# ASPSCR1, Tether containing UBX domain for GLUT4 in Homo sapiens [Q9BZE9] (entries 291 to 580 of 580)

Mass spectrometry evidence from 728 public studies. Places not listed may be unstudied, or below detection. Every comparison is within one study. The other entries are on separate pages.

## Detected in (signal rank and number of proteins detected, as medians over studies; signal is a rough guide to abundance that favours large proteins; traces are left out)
- testis | rank 2900 of 5700 (1 study)
- MOLM-13 cells | rank 2700 of 4800 (4 studies, 1200 to 3600)
- H9 embryonic stem cells | rank 2600 of 4600 (1 study)
- DLD-1 cells | rank 2900 of 5600 (6 studies, 2300 to 3100)
- naive T cells | rank 2800 of 5400 (1 study)
- colon organoids | rank 3300 of 7500 (1 study)
- neutrophils | rank 2700 of 5000 (1 study)
- K562 cells | rank 3200 of 6900 (16 studies, middle half 2800 to 3700)
- skeletal muscle | rank 2600 of 4700 (3 studies, 1800 to 2800)
- SW1990 cells | rank 3200 of 7000 (1 study)
- CD34+ bone marrow cells | rank 2500 of 4100 (1 study)
- stem cell-derived cerebral organoids | rank 2900 of 5600 (1 study)
- THP-1 macrophages | rank 2800 of 5200 (4 studies, 2300 to 3100)
- cerebral organoids | rank 3300 of 7200 (4 studies, 2400 to 3700)
- T-REx-293 cells | rank 3300 of 7100 (2 studies, 2800 to 3800)
- monocyte-derived mature dendritic cells (Homo sapiens with Human alphaherpesvirus 2) | rank 2400 of 3900 (1 study)
- OCI-AML2 cells | rank 2800 of 5200 (2 studies, 2600 to 3100)
- HEK293 cells | rank 3300 of 7100 (31 studies, middle half 2400 to 3900)
- MAST109 cells | rank 3700 of 8700 (1 study)
- dermal fibroblasts | rank 3000 of 5800 (7 studies, 1500 to 3800)
- NB4 cells | rank 3000 of 6000 (1 study)
- 293T cells (Homo sapiens with Severe acute respiratory syndrome coronavirus 2) | rank 3400 of 7600 (1 study)
- HEK293A cells | rank 2600 of 4400 (1 study)
- NT2-D1 cells | rank 2700 of 4800 (1 study)
- SNU-C5 cells | rank 3500 of 8000 (1 study)
- WaGa cells (Homo sapiens with Merkel cell polyomavirus) | rank 2600 of 4200 (1 study)
- brain | rank 3000 of 5700 (2 studies, 2800 to 3200)
- 293T cells | rank 3500 of 7600 (1 study)
- ovarian tumor | rank 3400 of 7300 (3 studies, 2300 to 3700)
- peripheral blood leukocytes | rank 2500 of 4100 (1 study)
- NCI-H23 cells | rank 2900 of 5400 (2 studies, 1000 to 4900)
- lymphoma cell lines | rank 3800 of 9100 (1 study)
- Panc 10.05 cells | rank 3000 of 5500 (1 study)
- cortical organoids | rank 3100 of 6100 (1 study)
- LNCaP AI cells | rank 3300 of 6700 (1 study)
- iPSC-derived neuronal cells | rank 3500 of 7600 (1 study)
- monocyte-derived mature dendritic cells (Homo sapiens with Human alphaherpesvirus 1) | rank 2500 of 3900 (1 study)
- A549-ACE2 cells (Homo sapiens with Severe acute respiratory syndrome-related coronavirus) | rank 3000 of 5700 (1 study)
- neural progenitor cells | rank 3400 of 7300 (3 studies, 2900 to 3700)
- esophagus | rank 3100 of 5800 (3 studies, 1400 to 3300)
- HMy2.C1R cells | rank 3500 of 7700 (1 study)
- VCaP cells | rank 3200 of 6300 (2 studies, 3100 to 3300)
- cerebellum | rank 2500 of 3800 (3 studies, 1700 to 2600)
- ERα-CALUX cells | rank 2800 of 4700 (1 study)
- mesangial cells | rank 3400 of 6800 (1 study)
- SW480 cells | rank 3400 of 6900 (7 studies, 2500 to 3700)
- SIG-M5 cells | rank 3100 of 5800 (1 study)
- AML blasts | rank 3100 of 5800 (2 studies, 2100 to 4100)
- KCNR cells | rank 3800 of 8700 (1 study)
- KURAMOCHI cells | rank 2900 of 5100 (1 study)
- giant cell tumor of bone cells | rank 3500 of 7000 (1 study)
- brain microvascular endothelial cells | rank 2900 of 4900 (5 studies, 2600 to 4200)
- bone marrow stromal stem cells | rank 2500 of 3700 (1 study)
- PC-3 cells | rank 3500 of 7200 (6 studies, 1600 to 4900)
- Calu-3 cells (Homo sapiens with Severe acute respiratory syndrome coronavirus 2) | rank 3600 of 7400 (3 studies, 2800 to 3800)
- CA1 region of hippocampus | rank 3000 of 5300 (1 study)
- hepatocytes | rank 2800 of 4500 (3 studies, 2500 to 3100)
- SK-N-BE(2)-C cells | rank 2900 of 4700 (1 study)
- anterior lens capsule | rank 3100 of 5500 (1 study)
- transplanted colon organoids | rank 2900 of 4700 (1 study)
- Ewing sarcoma xenograft tumors (Homo sapiens with Mus musculus) | rank 3100 of 5600 (1 study)
- prostate cancer organoids | rank 3500 of 7100 (1 study)
- KMS-34 cells | rank 2900 of 4700 (1 study)
- AC16 cells | rank 3400 of 6500 (2 studies, 3100 to 3700)
- RCC4 cells | rank 3300 of 6300 (1 study)
- jejunal enterocytes | rank 3300 of 6200 (1 study)
- HaCaT cells | rank 3800 of 8400 (3 studies, 3300 to 4200)
- MFM223 and MDA-MB-231 cells | rank 3500 of 6900 (1 study)
- ARPE-19 cells | rank 3800 of 8300 (1 study)
- T24 cells | rank 3700 of 7700 (2 studies, 3300 to 4100)
- HaCaT cells (Homo sapiens with Human alphaherpesvirus 1) | rank 3200 of 5800 (1 study)
- iPSC-derived dopaminergic neurons | rank 4000 of 8800 (1 study)
- Hs 578T cells | rank 3200 of 5600 (2 studies, 2600 to 3800)
- KG-1 cells | rank 3300 of 6000 (1 study)
- iPSC-derived cortical neurons | rank 3100 of 5500 (2 studies, 3100 to 3200)
- U-87 MG cells | rank 3800 of 7900 (2 studies, 2800 to 4700)
- HT-29 cells | rank 3700 of 7500 (5 studies, 2200 to 4300)
- HFF-1 cells | rank 3600 of 7200 (2 studies, 3600 to 3700)
- enteroids | rank 3400 of 6300 (1 study)
- glioma stem cells | rank 3900 of 8500 (2 studies, 2400 to 5500)
- Huh7 cells (Homo sapiens with Severe acute respiratory syndrome coronavirus 2) | rank 3300 of 5900 (2 studies, 2800 to 3700)
- Jurkat cells | rank 3500 of 6800 (9 studies, middle half 3000 to 3700)
- blood platelets | rank 2700 of 4100 (1 study)
- OVCAR-8 cells | rank 3400 of 6300 (2 studies, 3300 to 3500)
- 1BR3-hTERT cells | rank 3700 of 7400 (1 study)
- CHME3 cells | rank 2600 of 3800 (1 study)
- NALM-6 cells | rank 3900 of 8100 (1 study)
- articular chondrocytes | rank 3700 of 7200 (1 study)
- pancreatic duct-like organoids | rank 3100 of 5200 (2 studies, 2300 to 3900)
- myotubes | rank 3000 of 4800 (1 study)
- LS174T cells | rank 3300 of 6000 (1 study)
- rectal cancer | rank 2700 of 4000 (1 study)
- nasal epithelium ALI culture | rank 2800 of 4300 (1 study)
- hepatic stellate cells | rank 3500 of 6400 (1 study)
- iPSC-derived astrocytes | rank 3600 of 6900 (2 studies, 3400 to 3800)
- MNT-1 cells | rank 3300 of 5800 (2 studies, 2100 to 4500)
- mobilized peripheral blood CD34+ cells | rank 4000 of 8300 (1 study)
- Flp-In T-REx 293 cells | rank 4000 of 8300 (1 study)
- peripheral blood leukemia cells | rank 3300 of 5600 (3 studies, 2500 to 3300)
- organotypic epidermis | rank 3600 of 6700 (1 study)
- 451Lu cells | rank 2700 of 4000 (1 study)
- peripheral blood AML blasts | rank 3200 of 5500 (1 study)
- nasal epithelium ALI culture (Homo sapiens with Severe acute respiratory syndrome coronavirus 2) | rank 2900 of 4300 (1 study)
- VL-17A cells | rank 3400 of 6100 (1 study)
- oral squamous cell carcinoma | rank 3000 of 4600 (1 study)
- Huh7 cells (Homo sapiens with SARS coronavirus) | rank 3500 of 6500 (1 study)
- MCF10A cells | rank 3700 of 7200 (5 studies, 1400 to 4800)
- midbrain organoids | rank 3500 of 6300 (1 study)
- HEL cells | rank 3300 of 5500 (1 study)
- A1847 cells | rank 2900 of 4400 (1 study)
- BT40 cells | rank 3000 of 4600 (1 study)
- HFFF-TERT fibroblasts (Homo sapiens with human cytomegalovirus) | rank 3800 of 7300 (1 study)
- DKFZ-BT66 cells | rank 3400 of 5700 (1 study)
- GP2d cells | rank 3500 of 6200 (1 study)
- left ventricle | rank 3400 of 5600 (4 studies, 2600 to 3800)
- patient-derived tumoroids | rank 3700 of 6600 (1 study)
- Flp-In 293 cells | rank 3900 of 7700 (1 study)
- OECM-1 cells | rank 3700 of 6700 (1 study)
- pancreatic tumor | rank 4100 of 8200 (2 studies, 3600 to 4600)
- colorectal cancer organoids | rank 3600 of 6400 (1 study)
- osteoblasts | rank 3800 of 7100 (1 study)
- bone marrow mesenchymal stem cells | rank 3800 of 7100 (1 study)
- Mast97 cells | rank 4300 of 8700 (1 study)
- gingival fibroblasts (Homo sapiens with Human alphaherpesvirus 1) | rank 3300 of 5200 (1 study)
- HAP1 cells | rank 3900 of 7100 (9 studies, middle half 3300 to 4200)
- liver sinusoidal endothelial cells | rank 3800 of 6800 (1 study)
- Huh7 cells | rank 4100 of 7900 (6 studies, 2400 to 5200)
- AGS cells | rank 3700 of 6400 (2 studies, 3600 to 3800)
- neural stem cells | rank 4200 of 8400 (2 studies, 4100 to 4300)
- trophectoderm-like cells | rank 4300 of 8600 (1 study)
- myocardium | rank 3600 of 6000 (1 study)
- HPAC cells | rank 3700 of 6100 (1 study)
- GSC456 glioblastoma stem cells | rank 3900 of 7000 (1 study)
- DKFZ-BT40 cells | rank 3500 of 5600 (1 study)
- A431 cells | rank 4200 of 7900 (3 studies, 2700 to 4800)
- iPSC-derived cardiomyocytes | rank 3800 of 6500 (3 studies, 3700 to 3900)
- HEK293 Flp-In cells | rank 4300 of 8400 (1 study)
- IMR-90 cells | rank 4100 of 7500 (1 study)
- LM2 cells | rank 4100 of 7400 (1 study)
- SD-1 cells | rank 3600 of 5700 (1 study)
- placenta barrier model | rank 4000 of 7000 (1 study)
- double-positive cells | rank 3600 of 5800 (1 study)
- liver metastasis | rank 4000 of 7000 (1 study)
- skin organoid epidermis | rank 4100 of 7100 (1 study)
- iPSC-derived astrocytes (Homo sapiens with JC polyomavirus) | rank 4200 of 7600 (1 study)
- gastric cancer cell lines | rank 4200 of 7500 (1 study)
- renal proximal tubular epithelial cells | rank 4200 of 7500 (1 study)
- iPSC-derived microglia | rank 4000 of 6700 (2 studies, 3900 to 4000)
- right atrium | rank 3500 of 5200 (2 studies, 3400 to 3700)
- skin | rank 3500 of 5200 (1 study)
- interventricular septum | rank 3600 of 5400 (1 study)
- SET-2 cells | rank 3800 of 5900 (1 study)
- RKO cells | rank 4200 of 7300 (3 studies, 2500 to 4700)
- cancer-associated fibroblasts | rank 4100 of 6700 (2 studies, 3700 to 4400)
- differentiated neural progenitor cells | rank 3800 of 5900 (1 study)
- renal proximal tubular epithelial cells (Homo sapiens with BK polyomavirus) | rank 4300 of 7500 (1 study)
- SU.86.86 cells | rank 4400 of 7900 (1 study)
- T cells | rank 3600 of 5100 (1 study)
- umbilical vein endothelial cells | rank 3900 of 6200 (2 studies, 3600 to 4200)
- HFFF2 cells | rank 4100 of 6700 (1 study)
- intestinal epithelial cell monolayers | rank 3700 of 5500 (1 study)
- neurons | rank 3800 of 5800 (1 study)
- Ishikawa cells | rank 4200 of 6800 (1 study)
- EBC-1 cells | rank 4300 of 7100 (1 study)
- granulosa cells | rank 3900 of 5700 (1 study)
- urothelial cells | rank 4400 of 7500 (1 study)
- Huh7 cells (Homo sapiens with MERS coronavirus) | rank 4300 of 6900 (1 study)
- urothelial cells (Homo sapiens with BK polyomavirus) | rank 4500 of 7500 (1 study)
- CD8+ CAR-T cells | rank 4200 of 6400 (1 study)
- cholangiocytes | rank 4600 of 7500 (1 study)
- head and neck squamous cell carcinoma tumor | rank 5100 of 9200 (1 study)
- iPSC-derived endothelial cells | rank 4400 of 6700 (1 study)
- KM12 cells | rank 4400 of 6700 (1 study)
- intestinal organoid monolayers (Homo sapiens with microbial community) | rank 4300 of 6300 (1 study)
- KM12C cells | rank 4500 of 6800 (1 study)
- OV81.2 cells | rank 4700 of 7200 (1 study)
- TIG-3 cells | rank 4600 of 6700 (1 study)
- NCI-H1568 cells | rank 4800 of 7200 (1 study)
- HFFF2 cells (Homo sapiens with Human betaherpesvirus 5) | rank 4700 of 6800 (1 study)
- SEM cells | rank 5500 of 8100 (1 study)
- NCI-H1975 cells | rank 5500 of 7900 (1 study)
- mammary xenograft tumor (Homo sapiens with Mus musculus) | rank 5600 of 8100 (1 study)

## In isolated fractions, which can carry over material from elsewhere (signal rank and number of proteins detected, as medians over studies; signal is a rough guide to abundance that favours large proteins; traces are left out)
- fibroblasts, cytosol | rank 1100 of 6100 (1 study)
- fibroblasts, cytosol (Homo sapiens with Murine respirovirus) | rank 1100 of 5900 (1 study)

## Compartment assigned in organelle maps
- cytosol | U2OS cells, HEK293 cells, SGBS adipocytes, SGBS preadipocytes, THP-1 cells, iPSC-CMs, CFBE41o- cells, A549 cells

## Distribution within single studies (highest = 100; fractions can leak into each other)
- haematopoietic and lymphoid cancer cell lines 100, autonomic ganglia cancer cell lines 78, bone cancer cell lines 65, large intestine cancer cell lines 63, down to upper aerodigestive tract cancer cell lines 34
- MDA-MB-157 cells 100, HCC1143 cells 57, T47D cells 57, SUM149PT cells 57, down to CAL-51 cells 49
- Mono-Mac-6 cells 100, MM6 cells 85, Kasumi-1 cells 75, SKM-1 cells 71, down to HEL92.1.7 cells 16
- TANOUE cells 100, 380 cells 88, NALL-1 cells 82, ALL-SIL cells 80, down to RPMI-8402 cells 34
- COR-L24 cells 100, KYSE-270 cells 83, TT cells 74, SU.86.86 cells 38
- SK-N-AS cells 100, HEK293T cells 48, CAL-33 cells 35, Jurkat cells 34
- U2OS cells 100, HCT116 cells 59, RPE1 cells 58, HEK293T cells 51
- HepG2 cells 100, SNU-387 cells 47, Hep3B cells 36, SNU-182 cells 30, down to HuH-6 cells 18
- NCI-H2030 cells 100, SK-MEL-2 cells 59, A431 cells 57, MCF7 cells 55, down to Jurkat cells 17
- MIA PaCa-2 cells 100, PANC-1 cells 51, AsPC-1 cells 50, Panc 10.05 cells 47, down to HPAC cells 31
- HepG2 cells 100, PH5CM-LTb1 cells 48, SNU-387 cells 47, PH5CH-LTm cells 46, down to Huh-6 cells 18
- CaOV3 cells 100, OVSAHO cells 78, SK-OV-3 cells 72, NIH:OVCAR-3 cells 51, down to KURAMOCHI cells 21
- fractions of neural stem cells: cytosol 100, whole 75, nucleus 23

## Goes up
- 22Rv1 prostate cancer cells vs benign RWPE-1 cells, both in MEM [human 22Rv1 prostate cancer cells vs human RWPE-1 benign prostate epithelial cells]: 1.7x (n=3)
- PRDX6 knockdown vs control siRNA [human A549 lung carcinoma cells]: 1.6x (n=3)
- PRDX6 knockdown vs control siRNA, both with 4 Gy ionizing radiation [human A549 lung carcinoma cells]: 1.7x (n=3)
- HNF4A DNA-binding domain deletion vs wild type, at day 16 [immature hepatocytes (day 16 of differentiation) derived from human embryonic stem cells]: 1.5x (n=4)
- 25 µM mitragynine (24 h) vs DMSO vehicle [human HT-29 colorectal adenocarcinoma cells]: 1.7x (n=5)
- 50 µM mitragynine (24 h) vs DMSO vehicle [human HT-29 colorectal adenocarcinoma cells]: 1.7x (n=5)
- MYLIP knockdown vs non-targeting control [lysosomes isolated by Lyso-IP from human K562 CRISPRi cells (total lysosomal extract)]: 1.4x (n=3)
- ATP6V1E1 knockdown vs non-targeting control [lysosomes isolated by Lyso-IP from human K562 CRISPRi cells (total lysosomal extract)]: 1.6x (n=3)
- differentiation day 4 (96 h) vs proliferating myoblasts (day -1) [immortalized human KM155C25 skeletal muscle satellite cells]: 1.4x (n=3)
- hepatocellular carcinoma tumor vs adjacent non-tumor tissue [liver tissue from patients with hepatocellular carcinoma]: 1.9x (n=124)
- LNCaP prostate cancer cells vs benign RWPE-1 cells, both in MEM [human LNCaP prostate cancer cells vs human RWPE-1 benign prostate epithelial cells]: 2.2x (n=3)
- transformed M1B26 cells vs MCF10A cells [FACS-sorted green-labelled human M1B26 cells (transformed MCF10A derivative) vs FACS-sorted red-labelled human MCF10A breast epithelial cells]: 1.6x (n=5)
- hypoxia (1% O2) vs normoxia [mitochondria isolated from human MCF-7 cells]: 3x
- radioresistant vs parental (radiosensitive) [human MDA-MB-231 triple-negative breast cancer cells]: 2x (n=3)
- PC3 prostate cancer cells vs benign RWPE-1 cells, both in MEM [human PC3 prostate cancer cells vs human RWPE-1 benign prostate epithelial cells]: 1.6x (n=3)
- signet ring carcinoma cells vs non-cancerous epithelial cells [laser-microdissected cells from formalin-fixed prostate tissue of a patient with signet ring cell carcinoma]: 2x (n=3)
- doxycycline-induced EWSR1-FLI1 knockdown vs untreated [human RD-ES Ewing sarcoma cells with doxycycline-inducible EWSR1-FLI1 shRNA]: 2.9x (n=3)
- day 18 vs day 0 of neuronal induction, 2D culture [human ReNcell neural stem cells differentiated into neurons]: 1.4x (n=2)
- SW620 vs SW480 cells [human SW620 colorectal adenocarcinoma cells vs human SW480 colorectal adenocarcinoma cells]: 1.5x (n=3)
- TNF plus cycloheximide (24 h) vs before treatment [culture supernatant of human THP-1 cells]: 4.5x (n=4)

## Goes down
- PeS-9 (4 µM, 4 h) vs DMSO vehicle [human 22Rv1 prostate cancer cells]: 1.5x (n=3)
- BT-549 triple-negative breast cancer cells vs non-tumorigenic MCF-10A cells [human BT-549 breast cancer cells vs human MCF-10A breast epithelial cells]: 3.1x (n=9)
- cortical organoids (IDMA medium) vs undifferentiated iPSCs [10-week cortical organoids differentiated from human induced pluripotent stem cells vs human induced pluripotent stem cells (UCLiOO017-A-1 line)]: 1.9x (n=3)
- cortical organoids (BrainPhys medium) vs undifferentiated iPSCs [10-week cortical organoids differentiated from human induced pluripotent stem cells vs human induced pluripotent stem cells (UCLiOO017-A-1 line)]: 4x (n=3)
- 60 days of differentiation vs undifferentiated stem cells [human neocortex-derived neuroepithelial stem cell cultures]: 1.6x (n=3)
- neoplastic parenchyma vs histologically healthy acinar parenchyma [microdissected parenchymal regions of pancreas from pancreatic ductal adenocarcinoma patients]: 2.6x (n=9)
- 5 µM FRB44 vs untreated [patient-derived GNS166 glioma stem cells cultured as adherent neural stem cell cultures]: 2.1x (n=4)
- 5 µM FRB56 vs untreated [patient-derived GNS166 glioma stem cells cultured as adherent neural stem cell cultures]: 2x (n=4)
- BRG1 knockout after 8 months vs early time point [human HCT116 colorectal cancer cells]: 1.4x (n=2)
- Ngn2-induced neurons (18 days) vs hiPSCs [human hiPSC-derived Ngn2-induced neurons vs human hiPSCs]: 1.8x (n=2)
- day 7 of differentiation vs day 0 iPSCs [human Ff-I01 iPSCs differentiated into hepatocyte-like cells in 2D culture]: 2x (n=3)
- day 9 of differentiation vs day 0 iPSCs [human Ff-I01 iPSCs differentiated into hepatocyte-like cells in 2D culture]: 1.9x (n=3)
- day 11 of differentiation vs day 0 iPSCs [human Ff-I01 iPSCs differentiated into hepatocyte-like cells in 2D culture]: 1.9x (n=3)
- day 13 of differentiation vs day 0 iPSCs [human Ff-I01 iPSCs differentiated into hepatocyte-like cells in 2D culture]: 2x (n=3); this study has 2 more such comparisons
- apical-out suspension culture vs Matrigel culture, both in differentiation medium for 6 days [human jejunal enteroids derived from adult stem cells]: 1.6x (n=4)
- chronic BRAF-inhibitor resistant vs parental, both DMSO-treated [human K029A melanoma cells]: 1.5x (n=3)
- palbociclib (7 days) vs DMSO [serum-free culture medium of human MDA-MB-231 breast cancer cells]: 1.5x (n=3)
- MDA-MB-231 triple-negative breast cancer cells vs non-tumorigenic MCF-10A cells [human MDA-MB-231 breast cancer cells vs human MCF-10A breast epithelial cells]: 2x (n=9)
- 5 uM brequinar (7 days) vs DMSO [human PaTu-8902 pancreatic cancer cells]: 1.5x (n=3)
- 48 h after enzymatic dissociation vs undissociated monolayer [human induced pluripotent stem cell-derived retinal pigment epithelium monolayers]: 1.3x (n=3)
- retinoic acid (7 days) vs vehicle [human SH-SY5Y neuroblastoma cells]: 1.6x (n=3)
- retinoic acid in 3% FBS for 6 days vs undifferentiated [human SH-SY5Y neuroblastoma cells]: 1.8x (n=3)
- oxaliplatin vs untreated, both with scramble siRNA [human SW620 colorectal cancer cells]: 7.9x (n=3)
- oxaliplatin vs untreated, both with OGT knockdown [human SW620 colorectal cancer cells]: quantified only in siOGT (n=3)
- Sertoli cell only syndrome vs obstructive azoospermia with normal spermatogenesis [formalin-fixed paraffin-embedded testis biopsies from men with azoospermia]: 3.5x (n=9)
- MS chronic inactive lesion vs control white matter [laser-microdissected formalin-fixed post-mortem human brain tissue]: quantified only in control white matter (n=3)
- miR-141 overexpression vs scrambled control [human WPMY-1 prostate stromal cells]: 2.4x (n=3)

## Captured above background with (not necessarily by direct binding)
- anti-ASPSCR1 IP vs control IgG IP [nuclear extracts of human FU-UR-1 renal cell carcinoma cells]: 4.5x (n=2)
- PSMC2-BirA* pull-down vs BirA* alone [streptavidin pull-downs from human HEK293T (Flp-In T-REx 293) cells with tetracycline-induced expression of the biotin ligase BirA*, grown with biotin]: 3.8x (n=4)
- HA-tagged VCP pull-down vs empty-vector control pull-down, mock-infected [anti-HA pull-downs from human Huh7.5 hepatoma cells]: quantified only in VCP mock (n=5)
- 673A-Ald probe pull-down vs DMSO no-probe control [streptavidin pull-downs from human cells with doxycycline-induced NRAS Q61R expression after 14 days of senescence induction]: quantified only in 673A-Ald probe (n=4)
- FOSL1 pull-down vs control IgG [anti-FOSL1 immunoprecipitates from in vitro differentiated human Th17 cells derived from umbilical cord blood naive CD4+ T cells]: quantified only in FOSL1 IP (n=3)

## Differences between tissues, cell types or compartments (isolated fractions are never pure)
- immune-enriched vs tumor-enriched cellular neighborhood [archival FFPE triple-negative breast cancer tissue, laser-microdissected cellular neighborhoods]: 1.9x lower (n=4)
- nucleus vs cytosol, resting cells [Homo sapiens CD4+ T cells]: 2.5x lower (n=3)
- membrane/organelle fraction vs cytosol, resting cells [Homo sapiens CD4+ T cells]: 1.9x lower (n=3)
- isolated cerebral vessels vs bulk cortical tissue [cortical brain tissue of healthy adult humans]: 3.1x lower (n=4)
- HCT116 vs HCT15 cells, both with BSA vehicle [Homo sapiens]: 1.5x lower (n=6)
- nuclear fraction vs cytoplasmic fraction [Homo sapiens HEK293F cells]: 2.3x lower (n=4)
- hepatic stellate cells vs hepatocytes [Homo sapiens]: 3.8x higher (n=3)
- HepG2 cells vs PH5CH hepatocytes [Homo sapiens]: 3.2x higher (n=3)
- KURAMOCHI vs OVSAHO cells [Homo sapiens]: 3.3x lower (n=6)
- KURAMOCHI vs NIHOVCAR3 cells [Homo sapiens]: 2.2x lower (n=6)
- KURAMOCHI vs CAOV3 cells [Homo sapiens]: 4.4x lower (n=6)
- nucleus vs whole cell input [human neural stem cells]: 3.3x lower (n=4)
- nucleus vs cytosol [human neural stem cells]: 4.4x lower (n=4)
- hSYN1::dTomato+ neurons vs SOX2::EGFP+ progenitors at day 40 [Homo sapiens]: 1.8x lower (n=3)
- ductal organoids vs exocrine tissue [Homo sapiens]: 3.6x lower (n=2)

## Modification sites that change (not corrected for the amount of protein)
- S275 phosphorylation (Q9BZE9): 10% serum (10 min) vs untreated [human HaCaT cells]: 1.6x lower (n=4)
- S275 phosphorylation (Q9BZE9): MRTX1257 (24 h) vs DMSO [human MIA PaCa-2 pancreatic cancer cells]: 1.4x lower (n=4)
- S275 phosphorylation (Q9BZE9): cisplatin for 24 h vs untreated, V5 control cells [human OVCAR5 ovarian cancer cells]: 1.9x lower (n=4)
- S275 phosphorylation (Q9BZE9): vvDD-IL2 vaccinia virus infection vs mock [human PANC-1 pancreatic carcinoma cells]: 1.6x lower (n=4)
- S275 phosphorylation (Q9BZE9): 4 days vs 0 min of differentiation [human pluripotent stem cells differentiating into cerebral organoids]: 1.5x lower (n=4)
- S275 phosphorylation (Q9BZE9): 8 days vs 0 min of differentiation [human pluripotent stem cells differentiating into cerebral organoids]: 1.3x lower (n=4)
- S275 phosphorylation (Q9BZE9): LB-100 (4 µM, 12 h) vs untreated [human SW-480 colorectal adenocarcinoma cells]: 2x higher (n=4)
- S500 phosphorylation (Q9BZE9): CT45 siRNA vs control siRNA, untreated [human 59M ovarian cancer cells]: 1.7x lower (n=4)
- S500 phosphorylation (Q9BZE9): cisplatin for 24 h vs untreated, V5-CT45 cells [human OVCAR5 ovarian cancer cells]: 2.2x lower (n=4)
- S500 phosphorylation (Q9BZE9): DYRK1A(WT)-SFB overexpression vs parental [human RPE-1 retinal pigment epithelial cells]: 1.6x higher (n=4)
- S500 phosphorylation (Q9BZE9): kinase-dead DYRK1A(K188R)-SFB vs wild-type DYRK1A-SFB overexpression [human RPE-1 retinal pigment epithelial cells]: 1.8x lower (n=4)
- S500 phosphorylation (Q9BZE9): differentiated adipocytes (solvent) vs preadipocytes [differentiated human SGBS adipocytes at day 12 vs human SGBS preadipocytes]: 1.6x higher (n=4)
- S500 phosphorylation (Q9BZE9): LB-100 (4 µM, 12 h) vs untreated [human SW-480 colorectal adenocarcinoma cells]: 1.6x higher (n=4)
- S502 phosphorylation (Q9BZE9): 30 min anti-IgM stimulation vs unstimulated, both with DMSO solvent [human BL-2 Burkitt lymphoma cells]: 1.4x higher (n=2)
- S502 phosphorylation (Q9BZE9): CRP-XL (10 µg/ml, 5 min) vs resting [washed blood platelets from healthy adult volunteers]: 1.5x lower (n=5)
- S502 phosphorylation (Q9BZE9): 10% serum (10 min) vs untreated [human cardiac myocytes (HCM) in culture]: 65x higher (n=4)
- S502 phosphorylation (Q9BZE9): 10% serum (10 min) vs untreated [human DLD-1 cells]: 1.7x higher (n=4)
- S502 phosphorylation (Q9BZE9): cisplatin for 24 h vs untreated, V5 control cells [human OVCAR5 ovarian cancer cells]: quantified only in V5 untreated (n=4)
- S502 phosphorylation (Q9BZE9): USP7 inhibitor (2 h) vs untreated [human retinal pigment epithelial cells]: 1.4x higher (n=3)
- S502 phosphorylation (Q9BZE9): USP7 inhibitor (4 h) vs untreated [human retinal pigment epithelial cells]: 1.7x higher (n=2)
- S502 phosphorylation (Q9BZE9): okadaic acid vs untreated [human retinal pigment epithelial cells]: 1.4x higher (n=3)
- S502 phosphorylation (Q9BZE9): DYRK1B-SFB overexpression (doxycycline, 36 h) vs DYRK1B control line [human RPE1 epithelial cells]: 1.4x higher (n=2)
- S502 phosphorylation (Q9BZE9): DYRK1A(WT)-SFB overexpression vs parental [human RPE-1 retinal pigment epithelial cells]: 3.2x higher (n=4)
- S502 phosphorylation (Q9BZE9): kinase-dead DYRK1A(K188R)-SFB vs wild-type DYRK1A-SFB overexpression [human RPE-1 retinal pigment epithelial cells]: 3.7x lower (n=4)
- S502 phosphorylation (Q9BZE9): hypoxia and glucose deprivation vs normoxia and glucose-replete [human T24 bladder cancer cells]: 3.1x higher (n=3)